## Proteins differing between the mitochondria-enriched and cytosolic fractions of Paradiplonema papillatum [1-171 of 1031]

Cells of the marine diplonemid Paradiplonema papillatum were broken by nitrogen cavitation and separated on a sucrose step gradient. The mitochondria-enriched interface was compared with the cytosol collected from the top of the gradient. Diplonemids belong to Euglenozoa together with trypanosomes and euglenids.

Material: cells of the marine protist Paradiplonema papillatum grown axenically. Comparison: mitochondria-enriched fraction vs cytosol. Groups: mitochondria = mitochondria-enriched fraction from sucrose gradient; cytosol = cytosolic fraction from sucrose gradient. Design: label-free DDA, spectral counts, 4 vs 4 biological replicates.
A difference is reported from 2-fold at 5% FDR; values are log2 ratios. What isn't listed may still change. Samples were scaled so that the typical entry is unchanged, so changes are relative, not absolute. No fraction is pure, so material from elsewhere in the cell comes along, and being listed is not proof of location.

Of 2322 proteins compared, 299 were higher and 732 lower in “mitochondria” than in “cytosol”.

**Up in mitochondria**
{"gene or accession": "DIPPA_20247.mRNA.1", "name": "conserved hypothetical protein", "log2 ratio": "+5.7", "same direction in": "4/4", "q": "2e-05"}
{"gene or accession": "DIPPA_09481.mRNA.1", "name": "Myosin heavy chain kinase A", "log2 ratio": "+5.1", "same direction in": "4/4", "q": "4e-05"}
{"gene or accession": "DIPPA_33450.mRNA.1", "name": "Prohibitin-6 mitochondrial", "log2 ratio": "+5.0", "same direction in": "4/4", "q": "6e-06"}
{"gene or accession": "DIPPA_10741.mRNA.1", "name": "", "log2 ratio": "+4.7", "same direction in": "4/4", "q": "1e-05"}
{"gene or accession": "DIPPA_34862.mRNA.1", "name": "", "log2 ratio": "+4.7", "same direction in": "4/4", "q": "1e-05"}
{"gene or accession": "DIPPA_32711.mRNA.1", "name": "3-methylmercaptopropionyl-CoA dehydrogenase", "log2 ratio": "+4.5", "same direction in": "4/4", "q": "3e-05"}
{"gene or accession": "DIPPA_18039.mRNA.1", "name": "", "log2 ratio": "+4.4", "same direction in": "4/4", "q": 0.02}
{"gene or accession": "DIPPA_04502.mRNA.1", "name": "hypothetical protein conserved", "log2 ratio": "+4.3", "same direction in": "4/4", "q": 0.0003}
{"gene or accession": "DIPPA_22841.mRNA.1", "name": "cytochrome C oxidase subunit IV putative", "log2 ratio": "+4.2", "same direction in": "4/4", "q": 0.0008}
{"gene or accession": "DIPPA_13676.mRNA.1", "name": "hypothetical protein", "log2 ratio": "+4.2", "same direction in": "4/4", "q": 0.0009}
{"gene or accession": "DIPPA_25414.mRNA.1", "name": "hypothetical protein", "log2 ratio": "+4.1", "same direction in": "4/4", "q": 0.003}
{"gene or accession": "DIPPA_05857.mRNA.1", "name": "hypothetical protein", "log2 ratio": "+4.1", "same direction in": "4/4", "q": "5e-05"}
{"gene or accession": "DIPPA_09554.mRNA.1", "name": "Hydroxymethylglutaryl-CoA lyase YngG", "log2 ratio": "+4.0", "same direction in": "4/4", "q": 0.0002}
{"gene or accession": "DIPPA_25172.mRNA.1", "name": "", "log2 ratio": "+4.0", "same direction in": "4/4", "q": 0.0001}
{"gene or accession": "DIPPA_32725.mRNA.1", "name": "succinate dehydrogenase subunit", "log2 ratio": "+4.0", "same direction in": "4/4", "q": 0.0002}
{"gene or accession": "DIPPA_25108.mRNA.1", "name": "Probable NADH dehydrogenase", "log2 ratio": "+4.0", "same direction in": "4/4", "q": 0.0007}
{"gene or accession": "DIPPA_33088.mRNA.1", "name": "Succinate dehydrogenase iron-sulfur subunit 2 mitochondrial", "log2 ratio": "+3.9", "same direction in": "4/4", "q": "9e-05"}
{"gene or accession": "DIPPA_33575.mRNA.1", "name": "hypothetical protein AMSG_11957", "log2 ratio": "+3.9", "same direction in": "4/4", "q": 0.006}
{"gene or accession": "DIPPA_23471.mRNA.1", "name": "Caltractin", "log2 ratio": "+3.7", "same direction in": "4/4", "q": 0.0004}
{"gene or accession": "DIPPA_00057.mRNA.1", "name": "Kinesin-like protein unc-104", "log2 ratio": "+3.7", "same direction in": "4/4", "q": 0.0003}
{"gene or accession": "DIPPA_15698.mRNA.1", "name": "Protein transport protein Sec61 subunit alpha", "log2 ratio": "+3.7", "same direction in": "4/4", "q": 0.0002}
{"gene or accession": "DIPPA_29967.mRNA.1", "name": "hypothetical protein TraAM80_08378 partial", "log2 ratio": "+3.7", "same direction in": "4/4", "q": "2e-05"}
{"gene or accession": "DIPPA_11668.mRNA.1", "name": "hypothetical protein", "log2 ratio": "+3.7", "same direction in": "4/4", "q": 0.0002}
{"gene or accession": "DIPPA_33226.mRNA.1", "name": "3-isopropylmalate dehydrogenase", "log2 ratio": "+3.7", "same direction in": "4/4", "q": 0.0002}
{"gene or accession": "DIPPA_21020.mRNA.1", "name": "Succinate dehydrogenase iron-sulfur subunit mitochondrial", "log2 ratio": "+3.7", "same direction in": "4/4", "q": 0.0008}
{"gene or accession": "DIPPA_02461.mRNA.1", "name": "Dolichyl-diphosphooligosaccharide--protein glycosyltransferase 48 kDa subunit", "log2 ratio": "+3.6", "same direction in": "4/4", "q": 0.002}
{"gene or accession": "DIPPA_14412.mRNA.1", "name": "Kinesin-like protein unc-104", "log2 ratio": "+3.6", "same direction in": "4/4", "q": 0.005}
{"gene or accession": "DIPPA_10523.mRNA.1", "name": "Uracil phosphoribosyltransferase", "log2 ratio": "+3.6", "same direction in": "4/4", "q": 0.0003}
{"gene or accession": "DIPPA_15678.mRNA.1", "name": "Caltractin", "log2 ratio": "+3.5", "same direction in": "4/4", "q": 0.0004}
{"gene or accession": "DIPPA_23482.mRNA.1", "name": "", "log2 ratio": "+3.5", "same direction in": "4/4", "q": 0.0005}
{"gene or accession": "DIPPA_28109.mRNA.1", "name": "hypothetical protein", "log2 ratio": "+3.5", "same direction in": "4/4", "q": 0.003}
{"gene or accession": "DIPPA_21763.mRNA.1", "name": "Histone H2A-IV", "log2 ratio": "+3.5", "same direction in": "4/4", "q": 0.0005}
{"gene or accession": "DIPPA_00944.mRNA.1", "name": "", "log2 ratio": "+3.4", "same direction in": "4/4", "q": 0.0005}
{"gene or accession": "DIPPA_16184.mRNA.1", "name": "hypothetical protein", "log2 ratio": "+3.4", "same direction in": "4/4", "q": 0.005}
{"gene or accession": "DIPPA_18463.mRNA.1", "name": "flagellar protein essential for flagellar pocket biogenesis", "log2 ratio": "+3.4", "same direction in": "4/4", "q": 0.003}
{"gene or accession": "DIPPA_21987.mRNA.1", "name": "Pyrophosphate-fructose 6-phosphate 1-phosphotransferase (Ppi-dependent phosphofructokinase)", "log2 ratio": "+3.4", "same direction in": "4/4", "q": 0.0003}
{"gene or accession": "DIPPA_20793.mRNA.1", "name": "hypothetical protein", "log2 ratio": "+3.4", "same direction in": "4/4", "q": 0.0006}
{"gene or accession": "DIPPA_21643.mRNA.1", "name": "hypothetical protein DQ04_00571070", "log2 ratio": "+3.3", "same direction in": "4/4", "q": 0.0005}
{"gene or accession": "DIPPA_03337.mRNA.1", "name": "", "log2 ratio": "+3.3", "same direction in": "4/4", "q": 0.0003}
{"gene or accession": "DIPPA_34378.mRNA.1", "name": "Protein patched homolog 3", "log2 ratio": "+3.3", "same direction in": "4/4", "q": 0.02}
{"gene or accession": "DIPPA_14880.mRNA.1", "name": "", "log2 ratio": "+3.3", "same direction in": "4/4", "q": 0.001}
{"gene or accession": "DIPPA_18156.mRNA.1", "name": "hypothetical protein", "log2 ratio": "+3.2", "same direction in": "4/4", "q": 0.0005}
{"gene or accession": "DIPPA_08822.mRNA.1", "name": "hypothetical protein", "log2 ratio": "+3.2", "same direction in": "4/4", "q": 0.001}

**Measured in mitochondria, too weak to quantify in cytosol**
{"id": "DIPPA_17669.mRNA.1", "description": "", "replicates detected": "4/4"}
{"id": "DIPPA_24788.mRNA.1", "description": "Myosin heavy chain kinase B", "replicates detected": "4/4"}
{"id": "DIPPA_09505.mRNA.1", "description": "", "replicates detected": "4/4"}
{"id": "DIPPA_04885.mRNA.1", "description": "Myosin heavy chain kinase A", "replicates detected": "4/4"}
{"id": "DIPPA_09286.mRNA.1", "description": "Alternative oxidase mitochondrial", "replicates detected": "4/4"}
{"id": "DIPPA_24767.mRNA.1", "description": "Kinesin-like protein KIP2", "replicates detected": "4/4"}
{"id": "DIPPA_35107.mRNA.1", "description": "Fatty acid oxidation complex subunit alpha", "replicates detected": "4/4"}
{"id": "DIPPA_24638.mRNA.1", "description": "Electron transfer flavoprotein-ubiquinone oxidoreductase mitochondrial", "replicates detected": "4/4"}
{"id": "DIPPA_04848.mRNA.1", "description": "Dolichyl-diphosphooligosaccharide--protein glycosyltransferase subunit 1A", "replicates detected": "4/4"}
{"id": "DIPPA_27574.mRNA.1", "description": "", "replicates detected": "4/4"}
{"id": "DIPPA_24371.mRNA.1", "description": "calmodulin-like protein containing EF hand domain", "replicates detected": "4/4"}
{"id": "DIPPA_20507.mRNA.1", "description": "EH domain-containing protein 2", "replicates detected": "4/4"}
{"id": "DIPPA_24809.mRNA.1", "description": "Very-long-chain (3R)-3-hydroxyacyl-CoA dehydratase hpo-8", "replicates detected": "4/4"}
{"id": "TR35232__c0_g1_i1__m.4307", "description": "", "replicates detected": "3/4"}
{"id": "DIPPA_21285.mRNA.1", "description": "Prohibitin-4 mitochondrial", "replicates detected": "4/4"}
{"id": "DIPPA_03634.mRNA.1", "description": "cytochrome C oxidase subunit VI", "replicates detected": "4/4"}
{"id": "DIPPA_09710.mRNA.1", "description": "Probable E3 ubiquitin-protein ligase HERC2", "replicates detected": "4/4"}
{"id": "DIPPA_34768.mRNA.1", "description": "hypothetical protein", "replicates detected": "4/4"}
{"id": "DIPPA_28784.mRNA.1", "description": "hypothetical protein", "replicates detected": "4/4"}
{"id": "DIPPA_12645.mRNA.1", "description": "flagellar protein essential for flagellar pocket biogenesis", "replicates detected": "4/4"}
{"id": "DIPPA_26209.mRNA.1", "description": "Caltractin", "replicates detected": "4/4"}
{"id": "DIPPA_31986.mRNA.1", "description": "NAD(P) transhydrogenase subunit alpha", "replicates detected": "4/4"}
{"id": "DIPPA_24866.mRNA.1", "description": "Myosin-11", "replicates detected": "4/4"}
{"id": "DIPPA_06385.mRNA.1", "description": "Protein disulfide-isomerase 2-3", "replicates detected": "3/4"}
{"id": "DIPPA_29640.mRNA.1", "description": "", "replicates detected": "4/4"}
{"id": "DIPPA_17675.mRNA.1", "description": "hypothetical protein TM35_000312300", "replicates detected": "4/4"}
{"id": "DIPPA_02316.mRNA.1", "description": "conserved hypothetical protein", "replicates detected": "4/4"}
{"id": "DIPPA_30731.mRNA.1", "description": "hypothetical protein", "replicates detected": "4/4"}
{"id": "DIPPA_08450.mRNA.1", "description": "hypothetical protein TM35_000312300", "replicates detected": "4/4"}
{"id": "DIPPA_00062.mRNA.1", "description": "Citrate/oxoglutarate carrier protein", "replicates detected": "4/4"}
{"id": "TR64130__c0_g1_i1__m.10554", "description": "#MITO 2 Cello,HMMTOP #PFAM 3 x PF00153.22 Mito_carr Mitochondrial carrier protein #BLASTP_UNIREF90 2e-158 Uncharacterized protein", "replicates detected": "4/4"}
{"id": "TR63214__c2_g1_i1__m.10097", "description": "#MITO 1 HMMTOP #PFAM 6 x PF00400.27 WD40 WD domain, G-beta repeat", "replicates detected": "4/4"}
{"id": "DIPPA_18021.mRNA.1", "description": "Mitochondrial GTP/GDP carrier protein 1", "replicates detected": "4/4"}
{"id": "DIPPA_11802.mRNA.1", "description": "", "replicates detected": "4/4"}
{"id": "DIPPA_10570.mRNA.1", "description": "NADH-cytochrome b5 reductase-like protein", "replicates detected": "4/4"}
{"id": "DIPPA_06187.mRNA.1", "description": "Oxygen-dependent coproporphyrinogen-III oxidase", "replicates detected": "4/4"}
{"id": "DIPPA_58023.mRNA.1", "description": "Kinesin-like protein", "replicates detected": "4/4"}
{"id": "DIPPA_20258.mRNA.1", "description": "hypothetical protein", "replicates detected": "4/4"}
{"id": "DIPPA_22077.mRNA.1", "description": "hypothetical protein", "replicates detected": "4/4"}
{"id": "DIPPA_55116.mRNA.1", "description": "Acyl-CoA dehydrogenase family member 9, mitochondrial-like", "replicates detected": "4/4"}
{"id": "DIPPA_09075.mRNA.1", "description": "Very-long-chain 3-oxoacyl-CoA reductase 1", "replicates detected": "4/4"}
{"id": "DIPPA_34270.mRNA.1", "description": "hypothetical protein", "replicates detected": "4/4"}

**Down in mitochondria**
{"id": "DIPPA_12141.mRNA.1", "name": "Elongation factor 2", "log2 ratio": -7.3, "same direction in": "4/4", "q": "1e-05"}
{"id": "DIPPA_24804.mRNA.1", "name": "", "log2 ratio": -7.1, "same direction in": "4/4", "q": "4e-07"}
{"id": "DIPPA_23023.mRNA.1", "name": "S-adenosylmethionine synthase", "log2 ratio": -7.0, "same direction in": "4/4", "q": "3e-06"}
{"id": "DIPPA_23635.mRNA.1", "name": "Fatty acid synthase subunit beta (FAS I)", "log2 ratio": -6.9, "same direction in": "4/4", "q": "8e-07"}
{"id": "DIPPA_07834.mRNA.1", "name": "40S ribosomal protein S1-A", "log2 ratio": -6.4, "same direction in": "4/4", "q": "8e-07"}
{"id": "DIPPA_13427.mRNA.1", "name": "", "log2 ratio": -6.4, "same direction in": "4/4", "q": "1e-06"}
{"id": "DIPPA_14793.mRNA.1", "name": "Polyadenylate-binding protein cytoplasmic and nuclear", "log2 ratio": -6.2, "same direction in": "4/4", "q": "8e-07"}
{"id": "DIPPA_34874.mRNA.1", "name": "", "log2 ratio": -6.0, "same direction in": "4/4", "q": "8e-06"}
{"id": "DIPPA_35723.mRNA.1", "name": "Uncharacterized RNA-binding protein C328.05", "log2 ratio": -5.9, "same direction in": "4/4", "q": "1e-06"}
{"id": "DIPPA_23181.mRNA.1", "name": "", "log2 ratio": -5.9, "same direction in": "4/4", "q": "4e-06"}
{"id": "DIPPA_34173.mRNA.1", "name": "Transaldolase 1", "log2 ratio": -5.8, "same direction in": "4/4", "q": 0.0003}
{"id": "DIPPA_04546.mRNA.1", "name": "Staphylococcal nuclease domain-containing protein 1", "log2 ratio": -5.8, "same direction in": "4/4", "q": "4e-05"}
{"id": "DIPPA_33563.mRNA.1", "name": "Isocitrate dehydrogenase 2", "log2 ratio": -5.8, "same direction in": "4/4", "q": 0.002}
{"id": "DIPPA_18294.mRNA.1", "name": "Glyceraldehyde-3-phosphate dehydrogenase", "log2 ratio": -5.8, "same direction in": "4/4", "q": "3e-06"}
{"id": "DIPPA_04617.mRNA.1", "name": "6-phosphogluconate dehydrogenase decarboxylating", "log2 ratio": -5.8, "same direction in": "4/4", "q": "2e-05"}
{"id": "DIPPA_05719.mRNA.1", "name": "hypothetical protein", "log2 ratio": -5.7, "same direction in": "4/4", "q": 0.0001}
{"id": "DIPPA_04599.mRNA.1", "name": "Serine hydroxymethyltransferase 4", "log2 ratio": -5.7, "same direction in": "4/4", "q": "2e-05"}
{"id": "DIPPA_28762.mRNA.1", "name": "", "log2 ratio": -5.7, "same direction in": "4/4", "q": "1e-06"}
{"id": "DIPPA_33173.mRNA.1", "name": "DEAD-box ATP-dependent RNA helicase 8", "log2 ratio": -5.6, "same direction in": "4/4", "q": "4e-06"}
{"id": "DIPPA_00946.mRNA.1", "name": "Quinone oxidoreductase", "log2 ratio": -5.6, "same direction in": "4/4", "q": "1e-06"}
{"id": "DIPPA_24026.mRNA.1", "name": "", "log2 ratio": -5.4, "same direction in": "4/4", "q": "5e-06"}
{"id": "DIPPA_18314.mRNA.1", "name": "Putative G3BP-like protein", "log2 ratio": -5.4, "same direction in": "4/4", "q": "4e-06"}
{"id": "DIPPA_19148.mRNA.1", "name": "", "log2 ratio": -5.4, "same direction in": "4/4", "q": "3e-06"}
{"id": "DIPPA_05931.mRNA.1", "name": "", "log2 ratio": -5.3, "same direction in": "4/4", "q": 0.0004}
{"id": "DIPPA_00907.mRNA.1", "name": "", "log2 ratio": -5.3, "same direction in": "4/4", "q": 0.0001}
{"id": "DIPPA_27868.mRNA.1", "name": "", "log2 ratio": -5.3, "same direction in": "4/4", "q": "2e-06"}
{"id": "DIPPA_30351.mRNA.1", "name": "", "log2 ratio": -5.2, "same direction in": "4/4", "q": "3e-06"}
{"id": "DIPPA_01301.mRNA.1", "name": "", "log2 ratio": -5.2, "same direction in": "4/4", "q": 0.0002}
{"id": "DIPPA_24500.mRNA.1", "name": "Probable glutamate--tRNA ligase cytoplasmic", "log2 ratio": -5.2, "same direction in": "4/4", "q": "5e-06"}
{"id": "DIPPA_05673.mRNA.1", "name": "60S ribosomal protein L10", "log2 ratio": -5.2, "same direction in": "4/4", "q": "1e-05"}
{"id": "DIPPA_21522.mRNA.1", "name": "40S ribosomal protein S16", "log2 ratio": -5.2, "same direction in": "4/4", "q": "1e-05"}
{"id": "DIPPA_12515.mRNA.1", "name": "Small glutamine-rich tetratricopeptide repeat-containing protein", "log2 ratio": -5.2, "same direction in": "4/4", "q": "3e-06"}
{"id": "DIPPA_27907.mRNA.1", "name": "Superoxide dismutase", "log2 ratio": -5.1, "same direction in": "4/4", "q": "3e-05"}
{"id": "DIPPA_16031.mRNA.1", "name": "hypothetical protein", "log2 ratio": -5.1, "same direction in": "4/4", "q": "3e-05"}
{"id": "DIPPA_32269.mRNA.1", "name": "hypothetical protein", "log2 ratio": -5.1, "same direction in": "4/4", "q": "4e-05"}
{"id": "DIPPA_09584.mRNA.1", "name": "Chaperone protein ClpB1", "log2 ratio": -5.1, "same direction in": "4/4", "q": "3e-06"}
{"id": "DIPPA_14260.mRNA.1", "name": "", "log2 ratio": -5.1, "same direction in": "4/4", "q": "3e-06"}
{"id": "DIPPA_11297.mRNA.1", "name": "", "log2 ratio": -5.1, "same direction in": "4/4", "q": 0.0002}
{"id": "DIPPA_02118.mRNA.1", "name": "hypothetical protein", "log2 ratio": -5.0, "same direction in": "4/4", "q": "2e-05"}
{"id": "DIPPA_30772.mRNA.1", "name": "", "log2 ratio": -4.9, "same direction in": "4/4", "q": "4e-06"}
{"id": "DIPPA_33869.mRNA.1", "name": "Kinesin heavy chain", "log2 ratio": -4.9, "same direction in": "4/4", "q": "1e-05"}
{"id": "DIPPA_07837.mRNA.1", "name": "40S ribosomal protein S10-1", "log2 ratio": -4.9, "same direction in": "4/4", "q": "3e-05"}
{"id": "DIPPA_05630.mRNA.1", "name": "Fumarylacetoacetase", "log2 ratio": -4.8, "same direction in": "4/4", "q": "5e-05"}

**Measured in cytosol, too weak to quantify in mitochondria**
{"gene or accession": "DIPPA_32821.mRNA.1", "name": "Myosin-I heavy chain", "replicates detected": "4/4"}
{"gene or accession": "DIPPA_07820.mRNA.1", "name": "Aconitate hydratase 3 mitochondrial", "replicates detected": "4/4"}
{"gene or accession": "DIPPA_21793.mRNA.1", "name": "Probable ATP-citrate synthase", "replicates detected": "4/4"}
{"gene or accession": "DIPPA_03893.mRNA.1", "name": "Cell division cycle protein 48 homolog", "replicates detected": "4/4"}
{"gene or accession": "DIPPA_16498.mRNA.1", "name": "", "replicates detected": "4/4"}
{"gene or accession": "DIPPA_06821.mRNA.1", "name": "Heat shock 70 kDa protein 14", "replicates detected": "4/4"}
{"gene or accession": "DIPPA_08914.mRNA.1", "name": "ATP-dependent RNA helicase DDX60", "replicates detected": "4/4"}
{"gene or accession": "DIPPA_18917.mRNA.1", "name": "Clathrin heavy chain", "replicates detected": "4/4"}
{"gene or accession": "DIPPA_11052.mRNA.1", "name": "", "replicates detected": "4/4"}
{"gene or accession": "DIPPA_12372.mRNA.1", "name": "", "replicates detected": "4/4"}
{"gene or accession": "DIPPA_33940.mRNA.1", "name": "", "replicates detected": "4/4"}
{"gene or accession": "DIPPA_20291.mRNA.1", "name": "T-complex protein 1 subunit alpha", "replicates detected": "4/4"}
{"gene or accession": "DIPPA_31861.mRNA.1", "name": "T-complex protein 1 subunit gamma", "replicates detected": "4/4"}
{"gene or accession": "DIPPA_21452.mRNA.1", "name": "Acetyl-CoA carboxylase 1", "replicates detected": "4/4"}
{"gene or accession": "DIPPA_15213.mRNA.1", "name": "T-complex protein 1 subunit delta", "replicates detected": "4/4"}
{"gene or accession": "DIPPA_31049.mRNA.1", "name": "", "replicates detected": "4/4"}
{"gene or accession": "DIPPA_13474.mRNA.1", "name": "ERBB-3 BINDING PROTEIN 1", "replicates detected": "4/4"}
{"gene or accession": "DIPPA_01198.mRNA.1", "name": "", "replicates detected": "4/4"}
{"gene or accession": "DIPPA_22516.mRNA.1", "name": "Phosphoribosylaminoimidazole-succinocarboxamide synthase", "replicates detected": "4/4"}
{"gene or accession": "DIPPA_06919.mRNA.1", "name": "hypothetical protein", "replicates detected": "4/4"}
{"gene or accession": "DIPPA_06407.mRNA.1", "name": "", "replicates detected": "4/4"}
{"gene or accession": "DIPPA_07327.mRNA.1", "name": "T-complex protein 1 subunit beta", "replicates detected": "4/4"}
{"gene or accession": "DIPPA_16334.mRNA.1", "name": "Aldose reductase B", "replicates detected": "4/4"}
{"gene or accession": "DIPPA_26297.mRNA.1", "name": "T-complex protein 1 subunit epsilon", "replicates detected": "4/4"}
{"gene or accession": "DIPPA_31383.mRNA.1", "name": "", "replicates detected": "4/4"}
{"gene or accession": "DIPPA_29361.mRNA.1", "name": "Alcohol dehydrogenase class-3", "replicates detected": "4/4"}
{"gene or accession": "DIPPA_10360.mRNA.1", "name": "Coronin-A", "replicates detected": "4/4"}
{"gene or accession": "DIPPA_14118.mRNA.1", "name": "", "replicates detected": "4/4"}
{"gene or accession": "DIPPA_02852.mRNA.1", "name": "T-complex protein 1 subunit eta", "replicates detected": "4/4"}
{"gene or accession": "DIPPA_07010.mRNA.1", "name": "conserved hypothetical protein", "replicates detected": "4/4"}
{"gene or accession": "DIPPA_33974.mRNA.1", "name": "Major vault protein", "replicates detected": "4/4"}
{"gene or accession": "DIPPA_10363.mRNA.1", "name": "Hsp70-Hsp90 organizing protein 3", "replicates detected": "4/4"}
{"gene or accession": "DIPPA_11393.mRNA.1", "name": "", "replicates detected": "4/4"}
{"gene or accession": "DIPPA_26600.mRNA.1", "name": "T-complex protein 1 subunit zeta 1", "replicates detected": "4/4"}
{"gene or accession": "DIPPA_17145.mRNA.1", "name": "Alanine--tRNA ligase", "replicates detected": "4/4"}
{"gene or accession": "DIPPA_30173.mRNA.1", "name": "Adenosine kinase", "replicates detected": "4/4"}
{"gene or accession": "DIPPA_02934.mRNA.1", "name": "", "replicates detected": "4/4"}
{"gene or accession": "DIPPA_03297.mRNA.1", "name": "Transketolase", "replicates detected": "4/4"}
{"gene or accession": "DIPPA_07332.mRNA.1", "name": "Tryptophan 2 3-dioxygenase 2", "replicates detected": "4/4"}
{"gene or accession": "DIPPA_11681.mRNA.1", "name": "Glutathione-independent glyoxalase HSP31", "replicates detected": "4/4"}
{"gene or accession": "DIPPA_32536.mRNA.1", "name": "", "replicates detected": "4/4"}
{"gene or accession": "DIPPA_10947.mRNA.1", "name": "Phosphoenolpyruvate carboxykinase", "replicates detected": "4/4"}
{"gene or accession": "DIPPA_04140.mRNA.1", "name": "Polypyrimidine tract-binding protein homolog 3", "replicates detected": "4/4"}

Succinate dehydrogenase subunits, cytochrome c oxidase subunit IV, prohibitin and alternative oxidase are higher in the mitochondrial fraction. So are electron transfer flavoprotein-ubiquinone oxidoreductase, the fatty acid oxidation complex and 2-oxoglutarate dehydrogenase, consistent with respiration and beta-oxidation in the organelle. Oligosaccharyltransferase subunits, Sec61 alpha and very-long-chain fatty acid elongation enzymes are also enriched, showing that endoplasmic reticulum membranes travel with the mitochondria in this crude fraction.